## Polar metabolites of the hippocampus in 92-week-old C57BL/6N mice (HILIC, negative ion mode)

Hippocampi were dissected from old male and female wild-type C57BL/6N mice after transcardial perfusion with saline to clear blood. Polar metabolites were extracted with cold methanol and MTBE and measured by hydrophilic-interaction chromatography with negative-mode electrospray mass spectrometry. The sample is part of an atlas covering ten brain regions across the mouse lifespan.

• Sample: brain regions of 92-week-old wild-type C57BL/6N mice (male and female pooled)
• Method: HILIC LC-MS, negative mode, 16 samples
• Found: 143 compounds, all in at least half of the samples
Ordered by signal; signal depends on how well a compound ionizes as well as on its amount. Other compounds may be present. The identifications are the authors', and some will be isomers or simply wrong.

| compound | found in |
| --- | --- |
| Glutamic acid | 16/16 |
| Hypoxanthine | 16/16 |
| Inosine | 16/16 |
| myo-Inositol | 16/16 |
| Aspartic acid | 16/16 |
| Pyroglutamic acid | 16/16 |
| Uridine | 16/16 |
| Inositol | 16/16 |
| Hexose phosphate | 16/16 |
| 3'-AMP | 16/16 |
| N-Acetylaspartic acid | 16/16 |
| Adenine | 16/16 |
| Uracil | 16/16 |
| Arginine | 16/16 |
| gamma-Glutamylglutamic acid | 16/16 |
| Anserine | 16/16 |
| Pyruvic acid | 16/16 |
| 2-Hydroxyglutaric acid | 16/16 |
| Pimelic acid | 16/16 |
| Guanosine | 16/16 |
| Azelaic acid | 16/16 |
| UMP | 16/16 |
| gamma-Glutamylglutamine | 16/16 |
| Alanyl-Glutamic acid | 16/16 |
| Glycerol 3-phosphate | 16/16 |
| Glyceraldehyde | 16/16 |
| 3-Methyladipic acid | 16/16 |
| 2-Hydroxyisobutyric acid | 16/16 |
| Cystine | 16/16 |
| Creatinine | 16/16 |
| Allantoin | 16/16 |
| Histidine | 16/16 |
| Adipic acid | 16/16 |
| UDP-N-acetylglucosamine | 16/16 |
| Sebacic acid | 16/16 |
| Dehydroascorbic acid | 16/16 |
| FA 22:6 | 16/16 |
| N-Acetylneuraminic acid | 16/16 |
| Suberic acid | 16/16 |
| Cystathionine | 16/16 |
| Sorbitol | 16/16 |
| 4-Ketopimelic acid | 16/16 |
| Phenylalanine | 16/16 |
| 4-Hydroxyphenyllactic acid | 16/16 |
| Undecanedioic acid | 16/16 |
| Arabitol | 16/16 |
| Ala-Thr | 16/16 |
| Hexadecanedioic acid | 16/16 |
| UDP-glucose | 16/16 |
| Gly-Asp | 16/16 |
| Methionine sulfoxide | 16/16 |
| Benzoic acid | 16/16 |
| Fucose 1-phosphate | 16/16 |
| Mannose | 16/16 |
| Guanine | 16/16 |
| Trehalose | 16/16 |
| 3-Hydroxyvaleric acid | 16/16 |
| Ala-Asp | 16/16 |
| Asp-Asp | 16/16 |
| Tetradecanedioic acid | 16/16 |
| Sorbose | 16/16 |
| Norleucine | 16/16 |
| Ser-Gly | 16/16 |
| Citramalic acid | 16/16 |
| 4-Hydroxybenzoic acid | 16/16 |
| N-Acetylglucosamine 6-phosphate | 16/16 |
| Orotic acid | 16/16 |
| 6-Hydroxycaproic acid | 16/16 |
| Hypotaurine | 16/16 |
| Maleic acid | 16/16 |
| 2-Hydroxystearic acid | 16/16 |
| Dodecanedioic acid | 16/16 |
| Propionic acid | 16/16 |
| Thr-Ala | 16/16 |
| Octadecanedioic acid | 16/16 |
| Ala-Ala | 16/16 |
| 10-Hydroxydecanoic acid | 16/16 |
| 2'-Deoxyuridine | 16/16 |
| Phosphotyrosine | 16/16 |
| Tryptophan | 16/16 |
| Pseudouridine | 16/16 |
| Thr-Asp | 16/16 |
| Ser-Val | 16/16 |
| Hydroxypalmitic acid | 16/16 |
| Glu-Thr | 16/16 |
| 3-Hydroxydodecanoic acid | 16/16 |
| N-Acetylglucosaminylasparagine | 16/16 |
| Cholesterol sulfate | 16/16 |
| Saccharopine | 16/16 |
| 2-Isopropylmalic acid | 16/16 |
| Pro-Ser | 16/16 |
| S-Sulfocysteine | 16/16 |
| N-Acetylgalactosaminitol | 16/16 |
| Arabinonic acid | 16/16 |
| Ser-Thr | 16/16 |
| N6-Acetyllysine | 16/16 |
| Ascorbic acid | 16/16 |
| Valyl-Threonine | 16/16 |
| Val-Ser | 16/16 |
| Traumatic acid | 16/16 |
| Benzyl acetate | 16/16 |
| Cysteic acid | 16/16 |
| Psicose | 16/16 |
| 12,13-EpOME | 16/16 |
| Dinorprostaglandin E1 | 16/16 |
| Glyceric acid | 16/16 |
| Prostaglandin F2beta | 16/16 |
| Cytidine | 16/16 |
| Thymidine | 16/16 |
| Lactitol | 16/16 |
| Homogentisic acid | 16/16 |
| N-Acetylhistidine | 16/16 |
| Salicyl alcohol | 16/16 |
| Cellobiose | 16/16 |
| Purine | 16/16 |
| Val-Glu | 16/16 |
| Ethylmalonic acid | 16/16 |
| Glucuronic acid | 16/16 |
| N-Acetylcysteine | 16/16 |
| N-Acetylcarnosine | 16/16 |
| Glycyl-Valine | 16/16 |
| Oleic acid | 16/16 |
| Ile-Leu | 16/16 |
| 4-Hydroxy-6-methyl-2-pyrone | 16/16 |
| Palmitic acid | 16/16 |
| 5-HETE | 16/16 |
| Mucic acid | 16/16 |
| 9-HpODE | 16/16 |
| Ferulic acid | 16/16 |
| ADP-ribose | 14/16 |
| N-Acetylglutamic acid | 16/16 |
| Leu-Gln | 16/16 |
| 13,14-Dihydro-15-keto-PGE2 | 16/16 |
| NAD+ | 15/16 |
| Carnosine | 16/16 |
| N-Isobutyrylglycine | 16/16 |
| Indoxyl sulfate | 14/16 |
| 2-Phosphoglyceric acid | 16/16 |
| Valyl-Asparagine | 16/16 |
| 5-Hydroxyisophthalic acid | 16/16 |
| Methylcatechol | 16/16 |
| gamma-Glutamyltyrosine | 9/16 |
| Hexanoylglycine | 16/16 |

Glutamate, the main excitatory neurotransmitter and a central amino acid in brain metabolism, dominates the list, followed by the purine breakdown products hypoxanthine and inosine, myo-inositol and aspartate. Hypoxanthine and inosine build up quickly from ATP degradation after death and during dissection, so their high levels partly reflect tissue handling. N-acetylaspartate, a neuron-specific metabolite, is also readily detected.